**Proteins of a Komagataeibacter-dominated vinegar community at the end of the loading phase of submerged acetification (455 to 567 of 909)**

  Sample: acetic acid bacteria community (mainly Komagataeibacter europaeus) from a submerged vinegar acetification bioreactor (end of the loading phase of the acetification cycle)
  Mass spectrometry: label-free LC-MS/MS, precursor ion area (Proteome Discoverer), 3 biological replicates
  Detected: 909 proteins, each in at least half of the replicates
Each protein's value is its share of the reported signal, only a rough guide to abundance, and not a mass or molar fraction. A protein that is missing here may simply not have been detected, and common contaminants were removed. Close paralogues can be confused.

{"gene name": "KOEU_07900", "accession": "A0A0M0EKS4", "protein name": "Tetratricopeptide repeat protein", "organism": "Komagataeibacter europaeus", "share (%)": 0.033, "found in": "3/3"}
{"gene name": "gpmI", "accession": "A0A0D6PZB3", "protein name": "2,3-bisphosphoglycerate-independent phosphoglycerate mutase", "organism": "Komagataeibacter europaeus", "share (%)": 0.033, "found in": "2/3"}
{"gene name": "yieH1", "accession": "A0A0M0EK62", "protein name": "6-phosphogluconate phosphatase", "organism": "Komagataeibacter europaeus", "share (%)": 0.033, "found in": "3/3"}
{"gene name": "cobW", "accession": "A0A2V4RJ39", "protein name": "Cobalamin biosynthesis protein CobW", "organism": "Komagataeibacter swingsii", "share (%)": 0.032, "found in": "3/3"}
{"gene name": "lpdC", "accession": "A0A0M0EF35", "protein name": "Dihydrolipoyl dehydrogenase", "organism": "Komagataeibacter europaeus", "share (%)": 0.032, "found in": "3/3"}
{"gene name": "GLUCOINTEAF2_0200549", "accession": "A0A0N1N753", "protein name": "Cold shock protein", "organism": "Komagataeibacter intermedius", "share (%)": 0.032, "found in": "3/3"}
{"gene name": "mreB", "accession": "A0A0M0EGV2", "protein name": "Rod shape-determining protein MreB", "organism": "Komagataeibacter europaeus", "share (%)": 0.032, "found in": "3/3"}
{"gene name": "B0W47_03960", "accession": "A0A1U9RIP5", "protein name": "DEAD/DEAH box helicase", "organism": "Komagataeibacter nataicola", "share (%)": 0.032, "found in": "3/3"}
{"gene name": "ald", "accession": "A0A0M0EGE6", "protein name": "3-succinoylsemialdehyde-pyridine dehydrogenase", "organism": "Komagataeibacter europaeus", "share (%)": 0.032, "found in": "3/3"}
{"gene name": "fabG1", "accession": "A0A0M0ELM6", "protein name": "3-oxoacyl-[acyl-carrier-protein] reductase", "organism": "Komagataeibacter europaeus", "share (%)": 0.032, "found in": "3/3"}
{"gene name": "msrA", "accession": "A0A0D6Q0U8", "protein name": "Peptide methionine sulfoxide reductase MsrA", "organism": "Komagataeibacter europaeus", "share (%)": 0.032, "found in": "3/3"}
{"gene name": "argB", "accession": "A0A0D6PUZ0", "protein name": "Acetylglutamate kinase", "organism": "Komagataeibacter europaeus", "share (%)": 0.032, "found in": "3/3"}
{"gene name": "Geu3261_0090_011", "accession": "A0A0D6Q0Z4", "protein name": "Dihydroxyacetone kinase", "organism": "Komagataeibacter europaeus", "share (%)": 0.032, "found in": "3/3"}
{"gene name": "Geu3261_0010_025", "accession": "A0A0D6PV77", "protein name": "Oxidoreductase/short-chain dehydrogenase/reductase SDR", "organism": "Komagataeibacter europaeus", "share (%)": 0.031, "found in": "3/3"}
{"gene name": "CFR80_02570", "accession": "A0A318RA55", "protein name": "Cysteine desulfurase", "organism": "Komagataeibacter oboediens", "share (%)": 0.031, "found in": "3/3"}
{"gene name": "ubiG2", "accession": "A0A0M0EL05", "protein name": "Ubiquinone biosynthesis O-methyltransferase", "organism": "Komagataeibacter europaeus", "share (%)": 0.031, "found in": "3/3"}
{"gene name": "GLUCORHAEAF1_16040", "accession": "A0A070AA42", "protein name": "Myo-inositol-1-monophosphatase", "organism": "Komagataeibacter rhaeticus", "share (%)": 0.031, "found in": "2/3"}
{"gene name": "egtA", "accession": "A0A0M0EL58", "protein name": "Glutamate--cysteine ligase", "organism": "Komagataeibacter europaeus", "share (%)": 0.031, "found in": "2/3"}
{"gene name": "nusA", "accession": "A0A0D6PFH3", "protein name": "Transcription termination/antitermination protein NusA", "organism": "Acidocella aminolytica", "share (%)": 0.031, "found in": "2/3"}
{"gene name": "Geu3261_0378_001", "accession": "A0A0D6Q4X7", "protein name": "NADH:flavin oxidoreductase", "organism": "Komagataeibacter europaeus", "share (%)": 0.031, "found in": "3/3"}
{"gene name": "GLX_30070", "accession": "G2I8B8", "protein name": "Selenophosphate synthetase", "organism": "Komagataeibacter medellinensis", "share (%)": 0.03, "found in": "3/3"}
{"gene name": "sucD", "accession": "A0A0D6PVF4", "protein name": "Succinate--CoA ligase", "organism": "Komagataeibacter europaeus", "share (%)": 0.03, "found in": "3/3"}
{"gene name": "KMAL_05730", "accession": "A0A2S3W4Q6", "protein name": "Ribonuclease J 1", "organism": "Novacetimonas maltaceti", "share (%)": 0.03, "found in": "2/3"}
{"gene name": "GLUCOINTEAF2_0201715", "accession": "A0A0N1N5J0", "protein name": "Excinuclease ABC subunit A", "organism": "Komagataeibacter intermedius", "share (%)": 0.03, "found in": "3/3"}
{"gene name": "Geu3261_0018_014", "accession": "A0A0D6PWZ2", "protein name": "Ysc84 domain-containing protein", "organism": "Komagataeibacter europaeus", "share (%)": 0.03, "found in": "3/3"}
{"gene name": "serC", "accession": "A0A4V0WMS8", "protein name": "Phosphoserine aminotransferase", "organism": "Komagataeibacter diospyri", "share (%)": 0.03, "found in": "3/3"}
{"gene name": "pqiB1", "accession": "A0A0M0EJV2", "protein name": "Paraquat-inducible protein B", "organism": "Komagataeibacter europaeus", "share (%)": 0.03, "found in": "3/3"}
{"gene name": "rpsN", "accession": "A0A0D6PXA7", "protein name": "30S ribosomal protein S14", "organism": "Komagataeibacter europaeus", "share (%)": 0.03, "found in": "2/3"}
{"gene name": "Geu3261_0133_015", "accession": "A0A0D6Q1W5", "protein name": "Oxidoreductase/short-chain dehydrogenase/reductase SDR", "organism": "Komagataeibacter europaeus", "share (%)": 0.03, "found in": "3/3"}
{"gene name": "H845_2834", "accession": "W5YCV6", "protein name": "Endoribonuclease L-PSP", "organism": "Komagataeibacter xylinus", "share (%)": 0.03, "found in": "3/3"}
{"gene name": "pyrH", "accession": "A0A0D6Q6F9", "protein name": "Uridylate kinase", "organism": "Komagataeibacter xylinus", "share (%)": 0.03, "found in": "3/3"}
{"gene name": "EOV40_014300", "accession": "A0A5B9GNI9", "protein name": "MSMEG_0572 family nitrogen starvation response protein", "organism": "Acetobacter oryzoeni", "share (%)": 0.03, "found in": "3/3"}
{"gene name": "GLUCORHAEAF1_11105", "accession": "A0A070A9R6", "protein name": "Methionine synthase", "organism": "Komagataeibacter rhaeticus", "share (%)": 0.03, "found in": "2/3"}
{"gene name": "tyrS", "accession": "A0A0D6Q0U7", "protein name": "Tyrosine--tRNA ligase", "organism": "Komagataeibacter europaeus", "share (%)": 0.029, "found in": "3/3"}
{"gene name": "ispDF", "accession": "A0A0M0EFT0", "protein name": "Bifunctional enzyme IspD/IspF", "organism": "Komagataeibacter europaeus", "share (%)": 0.029, "found in": "3/3"}
{"gene name": "tdcB", "accession": "A0A0M0EM30", "protein name": "L-threonine dehydratase catabolic TdcB", "organism": "Komagataeibacter europaeus", "share (%)": 0.029, "found in": "3/3"}
{"gene name": "thiG", "accession": "A0A0D6PZE7", "protein name": "Thiazole synthase", "organism": "Komagataeibacter europaeus", "share (%)": 0.029, "found in": "3/3"}
{"gene name": "mauB1", "accession": "A0A0M0EHC2", "protein name": "Methylamine dehydrogenase heavy chain", "organism": "Komagataeibacter europaeus", "share (%)": 0.029, "found in": "2/3"}
{"gene name": "Geu3261_0035_045", "accession": "A0A0D6PXB0", "protein name": "Electron transfer flavoprotein-ubiquinone oxidoreductase", "organism": "Komagataeibacter europaeus", "share (%)": 0.028, "found in": "2/3"}
{"gene name": "hemC", "accession": "A0A0D6PVG4", "protein name": "Porphobilinogen deaminase", "organism": "Komagataeibacter europaeus", "share (%)": 0.028, "found in": "3/3"}
{"gene name": "pqqB", "accession": "A0A0D6PY39", "protein name": "Coenzyme PQQ synthesis protein B", "organism": "Komagataeibacter europaeus", "share (%)": 0.028, "found in": "3/3"}
{"gene name": "Geu3261_0020_025", "accession": "A0A0D6PVL5", "protein name": "Thiosulfate sulfurtransferase", "organism": "Komagataeibacter europaeus", "share (%)": 0.028, "found in": "3/3"}
{"gene name": "Geu3261_0127_040", "accession": "A0A0D6Q047", "protein name": "Mannose-1-phosphate guanylyltransferase/mannose-6-phosphate isomerase", "organism": "Komagataeibacter europaeus", "share (%)": 0.028, "found in": "3/3"}
{"gene name": "KOEU_03820", "accession": "A0A0M0EMC2", "protein name": "Blue-light-activated protein", "organism": "Komagataeibacter europaeus", "share (%)": 0.028, "found in": "3/3"}
{"gene name": "Geu3261_0007_010", "accession": "A0A0D6PV54", "protein name": "Aldehyde dehydrogenase large subunit", "organism": "Komagataeibacter europaeus", "share (%)": 0.028, "found in": "3/3"}
{"gene name": "Geu3261_0074_002", "accession": "A0A0D6PZA8", "protein name": "Sorbitol dehydrogenase large subunit", "organism": "Komagataeibacter europaeus", "share (%)": 0.028, "found in": "3/3"}
{"gene name": "Geu3261_0014_032", "accession": "A0A0D6PVX9", "protein name": "Dihydroorotase", "organism": "Komagataeibacter europaeus", "share (%)": 0.028, "found in": "2/3"}
{"gene name": "fmt", "accession": "A0A0D6PUY6", "protein name": "Methionyl-tRNA formyltransferase", "organism": "Komagataeibacter europaeus", "share (%)": 0.027, "found in": "2/3"}
{"gene name": "Geu3261_0141_008", "accession": "A0A0D6Q2T5", "protein name": "Mannose-1-phosphate guanylyltransferase", "organism": "Komagataeibacter europaeus", "share (%)": 0.027, "found in": "3/3"}
{"gene name": "purM", "accession": "A0A0D6PZN4", "protein name": "Phosphoribosylformylglycinamidine cyclo-ligase", "organism": "Komagataeibacter europaeus", "share (%)": 0.027, "found in": "3/3"}
{"gene name": "Geu3261_0423_002", "accession": "A0A0D6Q5M8", "protein name": "Endoribonuclease L-PSP", "organism": "Komagataeibacter europaeus", "share (%)": 0.027, "found in": "3/3"}
{"gene name": "amn", "accession": "A0A0D6Q0D7", "protein name": "AMP nucleosidase", "organism": "Komagataeibacter europaeus", "share (%)": 0.027, "found in": "3/3"}
{"gene name": "pyrF", "accession": "A0A318QZ38", "protein name": "Orotidine 5'-phosphate decarboxylase", "organism": "Komagataeibacter oboediens", "share (%)": 0.027, "found in": "3/3"}
{"gene name": "Geu3261_0043_048", "accession": "A0A0D6PYY9", "protein name": "DUF177 domain-containing protein", "organism": "Komagataeibacter europaeus", "share (%)": 0.027, "found in": "3/3"}
{"gene name": "mtnB", "accession": "A0A0M0EGZ0", "protein name": "Methylthioribulose-1-phosphate dehydratase", "organism": "Komagataeibacter europaeus", "share (%)": 0.027, "found in": "3/3"}
{"gene name": "Geu3261_0013_013", "accession": "A0A0D6PVC6", "protein name": "Metallo-beta-lactamase", "organism": "Komagataeibacter europaeus", "share (%)": 0.027, "found in": "3/3"}
{"gene name": "cysS", "accession": "A0A0D6PYP6", "protein name": "Cysteine--tRNA ligase", "organism": "Komagataeibacter europaeus", "share (%)": 0.027, "found in": "3/3"}
{"gene name": "CFR76_06135", "accession": "A0A2V4R5U6", "protein name": "OmpA-like domain-containing protein", "organism": "Komagataeibacter swingsii", "share (%)": 0.027, "found in": "2/3"}
{"gene name": "KOEU_36560", "accession": "A0A0M0EC84", "protein name": "ATP-binding protein", "organism": "Komagataeibacter europaeus", "share (%)": 0.026, "found in": "3/3"}
{"gene name": "pheS", "accession": "A0A0D6PXI6", "protein name": "Phenylalanine--tRNA ligase alpha subunit", "organism": "Komagataeibacter europaeus", "share (%)": 0.026, "found in": "2/3"}
{"gene name": "Geu3261_0043_010", "accession": "A0A0D6PX98", "protein name": "Aminotransferase", "organism": "Komagataeibacter europaeus", "share (%)": 0.026, "found in": "3/3"}
{"gene name": "Geu3261_0156_012", "accession": "A0A0D6Q1B7", "protein name": "Polysaccharide deacetylase", "organism": "Komagataeibacter europaeus", "share (%)": 0.026, "found in": "3/3"}
{"gene name": "uvrA1", "accession": "A0A0M0EGX9", "protein name": "UvrABC system protein A", "organism": "Komagataeibacter europaeus", "share (%)": 0.026, "found in": "3/3"}
{"gene name": "Geu3261_0218_008", "accession": "A0A0D6Q2U3", "protein name": "Aldehyde dehydrogenase", "organism": "Komagataeibacter europaeus", "share (%)": 0.026, "found in": "3/3"}
{"gene name": "infA", "accession": "A0A0D6QAD0", "protein name": "Translation initiation factor IF-1", "organism": "Komagataeibacter xylinus", "share (%)": 0.026, "found in": "2/3"}
{"gene name": "phoU", "accession": "A0A4P5P539", "protein name": "Phosphate-specific transport system accessory protein PhoU", "organism": "Komagataeibacter diospyri", "share (%)": 0.026, "found in": "2/3"}
{"gene name": "dnaK", "accession": "A0A2S6MTV8", "protein name": "Chaperone protein DnaK", "organism": "Rhodopila globiformis", "share (%)": 0.025, "found in": "2/3"}
{"gene name": "GLUCOINTEAF2_0201532", "accession": "A0A0N1FC81", "protein name": "Riboflavin biosynthesis protein", "organism": "Komagataeibacter intermedius", "share (%)": 0.025, "found in": "2/3"}
{"gene name": "Geu3261_0015_024", "accession": "A0A0D6PXK4", "protein name": "Oxygenase 2OG-Fe(II)", "organism": "Komagataeibacter europaeus", "share (%)": 0.025, "found in": "2/3"}
{"gene name": "Geu3261_0127_028", "accession": "A0A0D6Q1S2", "protein name": "Nucleoside hydrolase", "organism": "Komagataeibacter europaeus", "share (%)": 0.025, "found in": "3/3"}
{"gene name": "lpxD", "accession": "A0A0M0EIE3", "protein name": "UDP-3-O-acylglucosamine N-acyltransferase", "organism": "Komagataeibacter europaeus", "share (%)": 0.025, "found in": "3/3"}
{"gene name": "KOEU_13580", "accession": "A0A0M0EII4", "protein name": "Major royal jelly protein", "organism": "Komagataeibacter europaeus", "share (%)": 0.025, "found in": "3/3"}
{"gene name": "pdxJ", "accession": "A0A070A3M6", "protein name": "Pyridoxine 5'-phosphate synthase", "organism": "Komagataeibacter rhaeticus", "share (%)": 0.025, "found in": "2/3"}
{"gene name": "surA", "accession": "A0A0M0EM86", "protein name": "Chaperone SurA", "organism": "Komagataeibacter europaeus", "share (%)": 0.025, "found in": "3/3"}
{"gene name": "Geu3261_0043_028", "accession": "A0A0D6PYW9", "protein name": "Inosine-uridine preferring nucleoside hydrolase", "organism": "Komagataeibacter europaeus", "share (%)": 0.025, "found in": "3/3"}
{"gene name": "trpS", "accession": "A0A0M0EL99", "protein name": "Tryptophan--tRNA ligase", "organism": "Komagataeibacter europaeus", "share (%)": 0.024, "found in": "3/3"}
{"gene name": "hldD", "accession": "A0A0D6PYE7", "protein name": "ADP-L-glycero-D-manno-heptose-6-epimerase", "organism": "Komagataeibacter europaeus", "share (%)": 0.024, "found in": "3/3"}
{"gene name": "purN", "accession": "A0A0D6Q014", "protein name": "Phosphoribosylglycinamide formyltransferase", "organism": "Komagataeibacter europaeus", "share (%)": 0.024, "found in": "2/3"}
{"gene name": "GLX_24200", "accession": "G2I1P6", "protein name": "Nitrogen regulatory protein PII", "organism": "Komagataeibacter medellinensis", "share (%)": 0.024, "found in": "3/3"}
{"gene name": "folE", "accession": "A0A0N0MDD8", "protein name": "GTP cyclohydrolase 1", "organism": "Komagataeibacter intermedius", "share (%)": 0.024, "found in": "3/3"}
{"gene name": "parC", "accession": "A0A0D6PZX6", "protein name": "DNA topoisomerase 4 subunit A", "organism": "Komagataeibacter europaeus", "share (%)": 0.024, "found in": "3/3"}
{"gene name": "Geu3261_0207_002", "accession": "A0A0D6Q2N4", "protein name": "Pyruvate kinase", "organism": "Komagataeibacter europaeus", "share (%)": 0.023, "found in": "3/3"}
{"gene name": "CFR75_15730", "accession": "A0A318PY71", "protein name": "S-(hydroxymethyl)glutathione dehydrogenase", "organism": "Komagataeibacter xylinus", "share (%)": 0.023, "found in": "2/3"}
{"gene name": "GLUCORHAEAF1_09685", "accession": "A0A070A3W3", "protein name": "Filamentation induced by cAMP protein Fic", "organism": "Komagataeibacter rhaeticus", "share (%)": 0.023, "found in": "3/3"}
{"gene name": "Geu3261_0053_023", "accession": "A0A0D6PXY4", "protein name": "Iron-sulfur binding oxidoreductase", "organism": "Komagataeibacter europaeus", "share (%)": 0.023, "found in": "3/3"}
{"gene name": "KOEU_03150", "accession": "A0A0M0EM71", "protein name": "ATPase family associated with various cellular activities (AAA)", "organism": "Komagataeibacter europaeus", "share (%)": 0.023, "found in": "3/3"}
{"gene name": "ispB", "accession": "A0A0M0EEE1", "protein name": "Octaprenyl-diphosphate synthase", "organism": "Komagataeibacter europaeus", "share (%)": 0.023, "found in": "3/3"}
{"gene name": "CFR71_14335", "accession": "A0A318Q711", "protein name": "PIN domain nuclease", "organism": "Novacetimonas pomaceti", "share (%)": 0.023, "found in": "2/3"}
{"gene name": "dht1", "accession": "A0A0M0ELS3", "protein name": "D-hydantoinase/dihydropyrimidinase", "organism": "Komagataeibacter europaeus", "share (%)": 0.023, "found in": "2/3"}
{"gene name": "Geu3261_0097_012", "accession": "A0A0D6Q030", "protein name": "Ankyrin repeat protein", "organism": "Komagataeibacter europaeus", "share (%)": 0.023, "found in": "3/3"}
{"gene name": "minD1", "accession": "A0A0M0EGA3", "protein name": "Iron-sulfur cluster carrier protein", "organism": "Komagataeibacter europaeus", "share (%)": 0.023, "found in": "3/3"}
{"gene name": "Geu3261_0045_001", "accession": "A0A0D6PXT9", "protein name": "Aminotransferase", "organism": "Komagataeibacter europaeus", "share (%)": 0.022, "found in": "3/3"}
{"gene name": "ribF", "accession": "A0A0M0EGY8", "protein name": "Riboflavin biosynthesis protein", "organism": "Komagataeibacter europaeus", "share (%)": 0.022, "found in": "3/3"}
{"gene name": "hisZ", "accession": "A0A0M0EGQ7", "protein name": "ATP phosphoribosyltransferase regulatory subunit", "organism": "Komagataeibacter europaeus", "share (%)": 0.022, "found in": "3/3"}
{"gene name": "KOEU_10550", "accession": "A0A0M0EIY0", "protein name": "Aminotransferase", "organism": "Komagataeibacter europaeus", "share (%)": 0.022, "found in": "3/3"}
{"gene name": "Geu3261_0053_024", "accession": "A0A0D6PYR2", "protein name": "Iron-sulfur binding oxidoreductase", "organism": "Komagataeibacter europaeus", "share (%)": 0.022, "found in": "3/3"}
{"gene name": "ybdL", "accession": "A0A0M0ECL7", "protein name": "Methionine aminotransferase", "organism": "Komagataeibacter europaeus", "share (%)": 0.022, "found in": "3/3"}
{"gene name": "Geu3261_0229_006", "accession": "A0A0D6Q4J0", "protein name": "Diaminopimelate decarboxylase", "organism": "Komagataeibacter europaeus", "share (%)": 0.022, "found in": "3/3"}
{"gene name": "baeR", "accession": "A0A0M0EK53", "protein name": "Transcriptional regulatory protein BaeR", "organism": "Komagataeibacter europaeus", "share (%)": 0.022, "found in": "3/3"}
{"gene name": "Geu3261_0216_003", "accession": "A0A0D6Q2T2", "protein name": "Pseudouridine synthase", "organism": "Komagataeibacter europaeus", "share (%)": 0.021, "found in": "3/3"}
{"gene name": "KOEU_16170", "accession": "A0A0M0EI92", "protein name": "Preprotein translocase subunit YajC", "organism": "Komagataeibacter europaeus", "share (%)": 0.021, "found in": "2/3"}
{"gene name": "dut", "accession": "A0A0M0ELE4", "protein name": "Deoxyuridine 5'-triphosphate nucleotidohydrolase", "organism": "Komagataeibacter europaeus", "share (%)": 0.021, "found in": "2/3"}
{"gene name": "rpoC", "accession": "A0A318QBU4", "protein name": "DNA-directed RNA polymerase subunit beta'", "organism": "Novacetimonas pomaceti", "share (%)": 0.021, "found in": "2/3"}
{"gene name": "Geu3261_0015_021", "accession": "A0A0D6PW29", "protein name": "ABC transporter/major facilitator superfamily multidrug resistance transporter HlyD/EmrA/FusE", "organism": "Komagataeibacter europaeus", "share (%)": 0.021, "found in": "3/3"}
{"gene name": "Geu3261_0004_076", "accession": "A0A0D6PUM4", "protein name": "Competence-damage protein", "organism": "Komagataeibacter europaeus", "share (%)": 0.021, "found in": "2/3"}
{"gene name": "Gxy13693_008_008", "accession": "A0A0D6Q5A7", "protein name": "Lipase/esterase/arylesterase", "organism": "Komagataeibacter xylinus", "share (%)": 0.021, "found in": "2/3"}
{"gene name": "isdG", "accession": "A0A0M0EJC8", "protein name": "Heme-degrading monooxygenase", "organism": "Komagataeibacter europaeus", "share (%)": 0.021, "found in": "3/3"}
{"gene name": "mtnC", "accession": "A0A0D6PVE7", "protein name": "Enolase-phosphatase E1", "organism": "Komagataeibacter europaeus", "share (%)": 0.021, "found in": "3/3"}
{"gene name": "ppk", "accession": "A0A0M0EIL6", "protein name": "Polyphosphate kinase", "organism": "Komagataeibacter europaeus", "share (%)": 0.021, "found in": "3/3"}
{"gene name": "Geu3261_0019_009", "accession": "A0A0D6PX12", "protein name": "Mitochondrial import inner membrane translocase subunit Tim44", "organism": "Komagataeibacter europaeus", "share (%)": 0.021, "found in": "2/3"}
{"gene name": "Geu3261_0215_005", "accession": "A0A0D6Q1Z6", "protein name": "Thioredoxin-like_fold domain-containing protein", "organism": "Komagataeibacter europaeus", "share (%)": 0.021, "found in": "3/3"}
{"gene name": "Geu3261_0080_004", "accession": "A0A0D6Q1A5", "protein name": "Oxidoreductase/short-chain dehydrogenase/reductase SDR", "organism": "Komagataeibacter europaeus", "share (%)": 0.021, "found in": "2/3"}
{"gene name": "ghrA", "accession": "A0A0M0EMB1", "protein name": "Glyoxylate/hydroxypyruvate reductase A", "organism": "Komagataeibacter europaeus", "share (%)": 0.021, "found in": "3/3"}